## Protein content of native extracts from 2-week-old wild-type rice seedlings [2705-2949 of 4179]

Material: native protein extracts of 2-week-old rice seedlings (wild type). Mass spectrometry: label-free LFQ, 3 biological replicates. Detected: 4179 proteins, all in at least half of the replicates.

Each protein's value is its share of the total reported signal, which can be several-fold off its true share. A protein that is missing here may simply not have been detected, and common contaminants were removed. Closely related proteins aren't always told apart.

2705. Os02g0167000 (Os02g0167000 protein) [A0A0P0VFA8]	15 ppm
2706. Os09g0424600 (Nucleotidase-like protein) [Q69QI6]	15 ppm
2707. Os02g0626400 (Phenylalanine ammonia-lyase) [Q6K6Q1]	15 ppm
2708. Os11g0572700 (Os11g0572700 protein) [B0L964]	15 ppm
2709. P0577B11.138 (Os08g0162600 protein) [Q84SC5]	15 ppm
2710. BGLU30 (Beta-glucosidase 30) [Q0J0N4]	15 ppm
2711. Os07g0207400 (Os07g0207400 protein) [Q0D7V1]	15 ppm
2712. Os02g0649800 (Os02g0649800 protein) [Q6H3Z7]	15 ppm
2713. Os02g0188000 (Glycosyltransferase) [Q6ZHS1]	15 ppm
2714. LOC_Os03g15740 (Calcium-binding EF hand family protein, putative, expressed) [Q10NP2]	15 ppm
2715. Os02g0761700 (Methionine aminopeptidase 1, mitochondrial) [Q6Z6H2]	15 ppm
2716. Os11g0168300 (Expressed protein) [Q2RA28]	15 ppm
2717. Os04g0339400 (Probable aldo-keto reductase 3) [Q7XQ45]	15 ppm
2718. Os05g0346100 (Os05g0346100 protein) [Q5W6R5]	15 ppm
2719. Os01g0906200 (Os01g0906200 protein) [A0A0N7KE95]	15 ppm
2720. AOX1A (Ubiquinol oxidase 1a, mitochondrial) [O82807]	15 ppm
2721. Os06g0567900 (Os06g0567900 protein) [Q5Z5T3]	15 ppm
2722. P0401G10.25-1 (Os01g0960400 protein) [Q5JN27]	15 ppm
2723. Os01g0882500 (Os01g0882500 protein) [Q0JH55]	15 ppm
2724. Os01g0559600 (Os01g0559600 protein) [Q7F1B4]	15 ppm
2725. LOGL7 (Probable cytokinin riboside 5'-monophosphate phosphoribohydrolase LOGL7) [Q5TKP8]	15 ppm
2726. Os05g0543400 (Os05g0543400 protein) [Q65XM9]	15 ppm
2727. Os03g0806900 (Cytochrome b-c1 complex subunit 7) [Q84M34]	15 ppm
2728. Os11g0538900 (Citrate synthase) [A0A0P0Y2X7]	15 ppm
2729. Os04g0446300 (OSJNBa0027P08.20 protein) [Q7XUX4]	15 ppm
2730. Os05g0268500 (Carboxypeptidase) [Q5W6C5]	15 ppm
2731. TFIIAy (Transcription initiation factor IIA subunit 2) [Q0DLD3]	15 ppm
2732. Os08g0555200 (Transmembrane 9 superfamily member) [B7FAI5]	15 ppm
2733. XTH8 (Xyloglucan endotransglycosylase/hydrolase protein 8) [Q76BW5]	15 ppm
2734. LOC_Os03g63940 (Os03g0856400 protein) [Q84M80]	15 ppm
2735. IPK1 (Inositol-pentakisphosphate 2-kinase IPK1) [Q7XQZ6]	15 ppm
2736. Os03g0645100 (Pyruvate dehydrogenase E1 component subunit beta-4, chloroplastic) [Q10G39]	15 ppm
2737. Os04g0306400 (OSJNBa0023J03.8 protein) [Q7XVP0]	15 ppm
2738. CPK8 (Calcium-dependent protein kinase 8) [Q75GE8]	15 ppm
2739. Os09g0509300 (Os09g0509300 protein) [Q0J0H3]	15 ppm
2740. Os11g0186900 (1-aminocyclopropane-1-carboxylate oxidase) [Q53P53]	15 ppm
2741. Os03g0109700 (Expressed protein) [Q10SV7]	15 ppm
2742. Os02g0126600 (Os02g0126600 protein) [Q6Z2M6]	15 ppm
2743. Os06g0573600 (Beta-galactosidase 9) [Q5Z7L0]	15 ppm
2744. Os03g0135200 (Os03g0135200 protein) [Q0DVD9]	15 ppm
2745. Os11g0544700 (CCAAT transcription factor) [Q2R2Z2]	15 ppm
2746. Os02g0178400 (Protein transport protein Sec61 subunit gamma) [P38385]	15 ppm
2747. Os04g0434900 (Os04g0434900 protein) [A0A0P0WAQ1]	15 ppm
2748. Os08g0139000 (Os08g0139000 protein) [B7EIA1]	15 ppm
2749. Os09g0345700 (Probable NADH kinase) [Q6EQG2]	15 ppm
2750. P0498E12.110 (Os08g0158500 protein) [Q7EZD2]	15 ppm
2751. LOC_Os11g25170 (Os11g0438700 protein) [Q2R5F6]	15 ppm
2752. OSJNBa0032G11.13 (Os03g0844100 protein) [Q75LD0]	15 ppm
2753. OJ1191_A10.120 (Os08g0525700 protein) [Q84QV5]	15 ppm
2754. LOC_Os10g07200 (Hsp20/alpha crystallin family protein, expressed) [Q7G566]	15 ppm
2755. OJ1136_F03.24 (Os06g0714200 protein) [Q5Z7T2]	15 ppm
2756. Os01g0155400 (Os01g0155400 protein) [A0A0P0UYD8]	15 ppm
2757. Os11g0605500 (Acyl-coenzyme A oxidase) [Q2R1G8]	14 ppm
2758. Os11g0549620 (Os11g0549620 protein) [Q2R2T5]	14 ppm
2759. Os05g0549000 (Os05g0549000 protein) [Q0DG77]	14 ppm
2760. Os06g0503400 (Reticulon-like protein) [Q656J2]	14 ppm
2761. Os05g0555300 (Os05g0555300 protein) [Q0DG36]	14 ppm
2762. OJ1123_B01.104 (Os07g0418600 protein) [Q8H5X2]	14 ppm
2763. Os08g0543600 (Os08g0543600 protein) [Q6ZBI5]	14 ppm
2764. Os05g0258400 (Os05g0258400 protein) [A0A0N7KKF3]	14 ppm
2765. Os07g0570100 (Os07g0570100 protein) [A0A0P0X879]	14 ppm
2766. Os05g0569200 (Os05g0569200 protein) [Q6AUN4]	14 ppm
2767. Os02g0668100 (Os02g0668100 protein) [Q6ET88]	14 ppm
2768. Os08g0139100 (Os08g0139100 protein) [Q6ZKI1]	14 ppm
2769. Os06g0147800 (Os06g0147800 protein) [Q5VP37]	14 ppm
2770. Os07g0618600 (Os07g0618600 protein) [Q0D4M1]	14 ppm
2771. BGLU4 (Beta-glucosidase 4) [Q5N863]	14 ppm
2772. Os08g0451000 (Os08g0451000 protein) [Q6ZLF0]	14 ppm
2773. LOC_Os10g41470 (60S ribosomal protein L27) [Q7XC31]	14 ppm
2774. OSJNBa0060A14.13 (Complex 1 family protein, putative, expressed) [Q7XEU6]	14 ppm
2775. CARM1 (Probable histone-arginine methyltransferase CARM1) [Q7XI75]	14 ppm
2776. Os05g0400400 (Os05g0400400 protein) [Q0DIC9]	14 ppm
2777. Os03g0700400 (Putative linoleate 9S-lipoxygenase 3) [Q7G794]	14 ppm
2778. Os09g0407950 (Os09g0407950 protein) [A0A0P0XMB6]	14 ppm
2779. NOL (Chlorophyll(ide) b reductase NOL, chloroplastic) [Q84ST4]	14 ppm
2780. Os07g0169600 (Os07g0169600 protein) [Q69LD9]	14 ppm
2781. Os12g0263800 (Isoflavone reductase, putative, expressed) [Q2QUH0]	14 ppm
2782. Os05g0443500 (Ferredoxin) [Q40684]	14 ppm
2783. Os04g0469500 (Os04g0469500 protein) [A0A0P0WBF4]	14 ppm
2784. OJ1080_F08.127 (Os07g0217600 protein) [Q7X6T8]	14 ppm
2785. Os01g0235300 (Os01g0235300 protein) [Q9LDX7]	14 ppm
2786. Os03g0761000 (Os03g0761000 protein) [Q94H99]	14 ppm
2787. P0551C06.44-1 (ABC1-like) [Q5N6W3]	14 ppm
2788. Os03g0685000 (Ferredoxin family protein, expressed) [Q10F16]	14 ppm
2789. Os02g0135600 (Os02g0135600 protein) [Q6Z0Z1]	14 ppm
2790. Os01g0558100 (Os01g0558100 protein) [Q8S9U5]	14 ppm
2791. Os01g0723600 (Ribose-phosphate pyrophosphokinase 3, chloroplastic) [Q8S2E5]	14 ppm
2792. SSII-2 (Soluble starch synthase 2-2, chloroplastic/amyloplastic) [Q6Z2T8]	14 ppm
2793. Os03g0646800 (Os03g0646800 protein) [A0A0P0W1G0]	14 ppm
2794. ITPK5 (Inositol-tetrakisphosphate 1-kinase 5) [Q7XBW0]	14 ppm
2795. BIP3 (Heat shock 70 kDa protein BIP3) [Q6L590]	14 ppm
2796. Os07g0580900 (Os07g0580900 protein) [Q7XI92]	14 ppm
2797. Os04g0470100 (OSJNBa0089K21.1 protein) [Q7XQN5]	14 ppm
2798. Os06g0531900 (Os06g0531900 protein) [Q5Z739]	14 ppm
2799. P0434A03.107 (Os07g0479200 protein) [Q7X990]	14 ppm
2800. Os09g0248100 (Os09g0248100 protein) [Q6K489]	14 ppm
2801. Os01g0878900 (Os01g0878900 protein) [Q8L3U9]	14 ppm
2802. LOC_Os03g17730 (Arogenate dehydratase) [Q10N17]	14 ppm
2803. R40G2 (Ricin B-like lectin R40G2) [Q6Z4N6]	14 ppm
2804. Os04g0378200 (Os04g0378200 protein) [Q0JDT6]	14 ppm
2805. Os08g0504400 (Erwinia chrysanthemi IndA protein homolog-like) [Q6ZK87]	14 ppm
2806. BGLU6 (Beta-glucosidase 6) [Q8L7J2]	14 ppm
2807. Os02g0790500 (Os02g0790500 protein) [A0A0P0VQK2]	14 ppm
2808. Os03g0711500 (Coatomer subunit alpha-2) [Q9AUR7]	14 ppm
2809. Os04g0614700 (Os04g0614700 protein) [Q0JA59]	14 ppm
2810. Os02g0800000 (Os02g0800000 protein) [Q69IK7]	14 ppm
2811. Os03g0295500 (CHCH domain containing protein, expressed) [Q10MU1]	14 ppm
2812. Os03g0132800 (Os03g0132800 protein) [Q10S67]	14 ppm
2813. OJ1136_D11.130 (Os07g0637400 protein) [Q8H5R6]	14 ppm
2814. Os09g0464000 (Carbonic anhydrase) [Q69MC9]	14 ppm
2815. Os04g0224900 (Os04g0224900 protein) [Q0JEP5]	14 ppm
2816. Aldh2a (Mitochondrial aldehyde dehydrogenase ALDH2a) [Q9LRI6]	14 ppm
2817. Os03g0858700 (Expressed protein) [Q84M78]	14 ppm
2818. Os09g0123100 (Os09g0123100 protein) [Q6K272]	14 ppm
2819. CML18 (Probable calcium-binding protein CML18) [Q0DJV6]	14 ppm
2820. Os06g0326400 (Pyrophosphate--fructose 6-phosphate 1-phosphotransferase subunit alpha) [Q0DCI1]	14 ppm
2821. Os08g0500900 (Os08g0500900 protein) [Q6ZK11]	14 ppm
2822. Os04g0103300 (Os04g0103300 protein) [Q0JFH4]	13 ppm
2823. Os01g0166700 (Os01g0166700 protein) [Q5VQH7]	13 ppm
2824. Os08g0543400 (Os08g0543400 protein) [Q6ZBI7]	13 ppm
2825. Os07g0571600 (Os07g0571600 protein) [Q0D5A7]	13 ppm
2826. Os01g0880300 (Pectinesterase) [Q8LJK2]	13 ppm
2827. Os07g0608100 (Os07g0608100 protein) [Q6YSF0]	13 ppm
2828. Os01g0120800 (Eukaryotic translation initiation factor 3 subunit A) [Q5ZEN0]	13 ppm
2829. SEC10 (Exocyst complex component 5) [Q2QV94]	13 ppm
2830. 4CLL5 (4-coumarate--CoA ligase-like 5) [Q7F1X5]	13 ppm
2831. P0519E12.113 (Os07g0631900 protein) [Q8LHN4]	13 ppm
2832. LOC_Os11g11060 (GHMP kinases putative ATP-binding protein, expressed) [Q2R8T7]	13 ppm
2833. Os02g0794400 (Os02g0794400 protein) [A0A0P0VQM8]	13 ppm
2834. Os05g0458100 (Os05g0458100 protein) [Q65XG1]	13 ppm
2835. Os09g0569400 (Cleavage and polyadenylation specificity factor subunit 2) [Q652P4]	13 ppm
2836. Os07g0237100 (Os07g0237100 protein) [A0A0P0X3W0]	13 ppm
2837. B1104G07.4-2 (Os08g0355400 protein) [Q6Z5Z5]	13 ppm
2838. Os08g0191200 (Os08g0191200 protein) [Q6YZX5]	13 ppm
2839. Os06g0151900 (Os06g0151900 protein) [Q0DEH8]	13 ppm
2840. P0565A07.129 (Calcineurin-like phosphoesterase-like) [Q7XHQ1]	13 ppm
2841. Os05g0414700 (Os05g0414700 protein) [Q6AUA1]	13 ppm
2842. TUBB1 (Tubulin beta-1 chain) [Q43594]	13 ppm
2843. Os10g0181600 (Os10g0181600 protein) [A0A0P0XSK9]	13 ppm
2844. Os03g0152800 (Expressed protein) [Q10RM9]	13 ppm
2845. LOC_Os11g26190 (Expressed protein) [Q53JF1]	13 ppm
2846. Os06g0210100 (Os06g0210100 protein) [Q69TX8]	13 ppm
2847. Os05g0522600 (Os05g0522600 protein) [Q5W675]	13 ppm
2848. Os09g0407700 (Os09g0407700 protein) [A3BYP4]	13 ppm
2849. Os01g0866700 (Os01g0866700 protein) [Q5N9F1]	13 ppm
2850. Os02g0525600 (Os02g0525600 protein) [Q0E0T0]	13 ppm
2851. Os05g0378900 (Os05g0378900 protein) [Q65XH1]	13 ppm
2852. Os03g0734200 (Expressed protein) [Q10DC1]	13 ppm
2853. Os05g0273800 (Os05g0273800 protein) [Q0DJJ0]	13 ppm
2854. Os09g0542000 (Os09g0542000 protein) [Q651C3]	13 ppm
2855. OSJNBb0070O09.3 (Os03g0681800 protein) [Q7Y011]	13 ppm
2856. Os01g0916800 (Os01g0916800 protein) [A0A0P0VC44]	13 ppm
2857. Os02g0320300 (Chalcone-flavonone isomerase family protein) [Q6EQW2]	13 ppm
2858. P0758B01.1-1 (Os02g0221500 protein) [Q6YVH3]	13 ppm
2859. Os02g0754700 (Os02g0754700 protein) [Q6Z695]	13 ppm
2860. RIBA1 (Probable bifunctional riboflavin biosynthesis protein RIBA 1, chloroplastic) [Q6Z234]	13 ppm
2861. Os06g0198500 (Os06g0198500 protein) [Q69K64]	13 ppm
2862. Os05g0481600 (Os05g0481600 protein) [Q5KQI2]	13 ppm
2863. Os02g0751600 (Os02g0751600 protein) [Q6Z8J5]	13 ppm
2864. Os08g0239300 (Os08g0239300 protein) [Q0J722]	13 ppm
2865. Os01g0214600 (Os01g0214600 protein) [Q5QNJ0]	13 ppm
2866. Os06g0216800 (Os06g0216800 protein) [Q69TG8]	13 ppm
2867. Os07g0586200 (Os07g0586200 protein) [Q7XHN4]	13 ppm
2868. P0453E03.109 (Os07g0661700 protein) [Q8H2U6]	13 ppm
2869. Os01g0663500 (Os01g0663500 protein) [Q5SN39]	13 ppm
2870. BADH1 (Betaine aldehyde dehydrogenase 1) [O24174]	13 ppm
2871. Os08g0191900 (Os08g0191900 protein) [Q6Z1D0]	13 ppm
2872. Os08g0544900 (Os08g0544900 protein) [Q6ZBH5]	13 ppm
2873. Os07g0191700 (Os07g0191700 protein) [Q69S66]	13 ppm
2874. Os02g0128600 (Os02g0128600 protein) [Q6Z6Z4]	13 ppm
2875. Os06g0140100 (Leucine carboxyl methyltransferase family protein-like) [Q5VPE9]	13 ppm
2876. Os06g0697400 (Os06g0697400 protein) [A0A0P0X0W6]	13 ppm
2877. Os01g0934000 (Os01g0934000 protein) [Q8LR61]	13 ppm
2878. Os04g0619500 (OSJNBa0058K23.12 protein) [Q7XTU0]	13 ppm
2879. CYL3 (Cyclase-like protein 3) [Q0J6H8]	13 ppm
2880. Os09g0512800 (Os09g0512800 protein) [A0A0P0XQ11]	13 ppm
2881. Os03g0107600 (Expressed protein) [Q7XTJ4]	13 ppm
2882. OSJNBa0014G15.29 (Threonine dehydratase) [Q8W314]	13 ppm
2883. Os07g0167100 (Glutamine-dependent NAD(+) synthetase) [Q0D8D4]	13 ppm
2884. Os10g0573800 (Os10g0573800 protein) [A3C7K0]	13 ppm
2885. Os07g0510500 (Os07g0510500 protein) [Q6Z4B7]	12 ppm
2886. Os03g0329700 (Os03g0329700 protein) [Q10LZ2]	12 ppm
2887. LOC_Os03g13220 (Expressed protein) [Q10PG5]	12 ppm
2888. Os04g0305700 (Glycosyltransferase) [Q7XVP1]	12 ppm
2889. Os06g0730800 (Os06g0730800 protein) [Q5Z414]	12 ppm
2890. OJ1008_F08.16 (Os02g0556600 protein) [Q6ZI83]	12 ppm
2891. Os05g0549100 (Os05g0549100 protein) [Q0DG76]	12 ppm
2892. Os01g0227300 (Os01g0227300 protein) [Q5N7Z9]	12 ppm
2893. LOC_Os03g64400 (Expressed protein) [Q10A81]	12 ppm
2894. LOC_Os03g50130 (MAPEG family protein, expressed) [Q10E40]	12 ppm
2895. P0519E12.121 (Os07g0632700 protein) [Q7XI54]	12 ppm
2896. Os02g0110200 (Os02g0110200 protein) [Q6Z8Z7]	12 ppm
2897. OSJNBb0015I11.23 (Os10g0542200 protein) [Q7XCL2]	12 ppm
2898. LOC_Os12g38920 (Heparanase-like protein 2, putative, expressed) [Q2QN56]	12 ppm
2899. P0696G06.11 (Os01g0894500 protein) [Q8S0K1]	12 ppm
2900. P0406E03.34-1 (Myosin heavy chain-like protein) [Q6K437]	12 ppm
2901. SAPK2 (Serine/threonine-protein kinase SAPK2) [Q0D4J7]	12 ppm
2902. P0492E07.115 (Os07g0409100 protein) [Q7XAL6]	12 ppm
2903. Os01g0912700 (Os01g0912700 protein) [Q5N7X2]	12 ppm
2904. Os12g0482700 (Os12g0482700 protein) [Q2QQV2]	12 ppm
2905. CSN6 (COP9 signalosome complex subunit 6) [Q6ZKM2]	12 ppm
2906. Os03g0222600 (Os03g0222600 protein) [B7FAF1]	12 ppm
2907. Os11g0112800 (Os11g0112800 protein) [Q0IV51]	12 ppm
2908. Os11g0708900 (Phenylalanine ammonia-lyase) [Q53NW6]	12 ppm
2909. prx123 (Peroxidase) [Q5U1H0]	12 ppm
2910. Os06g0151300 (Os06g0151300 protein) [B9FRI7]	12 ppm
2911. Os02g0753300 (Os02g0753300 protein) [Q6ZGP5]	12 ppm
2912. Os08g0430200 (Os08g0430200 protein) [Q6ZKC1]	12 ppm
2913. Os04g0620000 (Os04g0620000 protein) [Q0JA19]	12 ppm
2914. Os01g0587000 (Probable V-type proton ATPase subunit d) [Q8RU33]	12 ppm
2915. KSL7 (Ent-cassa-12,15-diene synthase) [Q0E088]	12 ppm
2916. Os11g0297800 (Beta-D-xylosidase) [Q53MQ1]	12 ppm
2917. Os05g0453700 (Os05g0453700 protein) [Q7XXS5]	12 ppm
2918. Os06g0506600 (Os06g0506600 protein) [A0A0P0WX41]	12 ppm
2919. OJ1581_H09.28-1 (Os02g0637700 protein) [Q6H5W1]	12 ppm
2920. PHT1-1 (Inorganic phosphate transporter 1-1) [Q8H6H4]	12 ppm
2921. Os09g0494300 (Os09g0494300 protein) [B7F074]	12 ppm
2922. Os12g0507500 (Os12g0507500 protein) [A0A0P0YAG3]	12 ppm
2923. Os01g0754500 (Os01g0754500 protein) [Q5JML5]	12 ppm
2924. LOC_Os11g16410 (Os11g0265400 protein) [Q53LS6]	12 ppm
2925. OSJNBb0060J21.19 (Glucan endo-1,3-beta-glucosidase 5, putative, expressed) [Q852K4]	12 ppm
2926. Os02g0828200 (Os02g0828200 protein) [Q6K7P8]	12 ppm
2927. Os02g0582400 (Os02g0582400 protein) [Q6EPV2]	12 ppm
2928. Os03g0176700 (Os03g0176600 protein) [B9FBM2]	12 ppm
2929. Os03g0786900 (Os03g0786900 protein) [A0A0N7KI63]	12 ppm
2930. Os05g0567300 (GTPase ERA-like, chloroplastic) [B9FI63]	12 ppm
2931. Os11g0433600 (Os11g0433600 protein) [Q0IT03]	12 ppm
2932. Os08g0205900 (Probable gamma-aminobutyrate transaminase 3, mitochondrial) [Q6ZCF0]	12 ppm
2933. Os09g0514600 (Os09g0514600 protein) [Q69IM6]	12 ppm
2934. Os04g0614000 (OSJNBa0070C17.24 protein) [Q7XLC5]	12 ppm
2935. Os02g0820000 (Serine/threonine-protein phosphatase) [Q6K9Q5]	12 ppm
2936. ndhK (NAD(P)H-quinone oxidoreductase subunit K, chloroplastic) [P0C343]	12 ppm
2937. COX6b2 (Cytochrome c oxidase subunit 6b) [Q9FE02]	12 ppm
2938. LOC_Os10g33230 (Os10g0470900 protein) [Q7XDI5]	12 ppm
2939. GRF11 (Growth-regulating factor 11) [Q6AWX8]	12 ppm
2940. Os08g0276100 (Os08g0276100 protein) [Q6ZG03]	12 ppm
2941. Os12g0631800 (Amine oxidase, putative, expressed) [Q2QLR3]	12 ppm
2942. Os04g0560400 (Putative alpha-L-fucosidase 1) [Q7XUR3]	12 ppm
2943. PSD2 (Phosphatidylserine decarboxylase proenzyme 2) [Q5JN42]	12 ppm
2944. OSJNBa0032G08.1 (Os03g0184550 protein) [Q94HG6]	12 ppm
2945. Os06g0174400 (Os06g0174400 protein) [Q9LWK1]	12 ppm
2946. LOC_Os03g05520 (Expressed protein) [Q8H080]	12 ppm
2947. OSJNBa0032G11.3 (Os03g0843100 protein) [Q75LE2]	12 ppm
2948. Os03g0131900 (Probable signal recognition particle 43 kDa protein, chloroplastic) [Q8LSQ2]	12 ppm
2949. Os06g0323100 (Os06g0323100 protein) [A0A0P0WW84]	12 ppm